**Pseudomonas aeruginosa PA5472 – Amino acid abc transporter substrate-binding paat family protein**

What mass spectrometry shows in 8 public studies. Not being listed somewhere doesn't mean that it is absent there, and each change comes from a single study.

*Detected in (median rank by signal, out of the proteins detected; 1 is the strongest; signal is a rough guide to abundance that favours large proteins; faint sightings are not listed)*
  cultured cells: rank 1400 of 3300 (7 studies, 730 to 1800)
  cultured cells (Pseudomonas aeruginosa with Pseudomonas phage phiKZ): rank 1500 of 3300 (1 study)
  intracellular in epithelial cells (Pseudomonas aeruginosa with Homo sapiens): rank 1800 of 4200 (1 study)

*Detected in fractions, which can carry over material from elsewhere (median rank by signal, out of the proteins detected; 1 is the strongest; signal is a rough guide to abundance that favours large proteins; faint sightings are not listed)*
  cultured cells, soluble fraction: rank 520 of 2200 (1 study)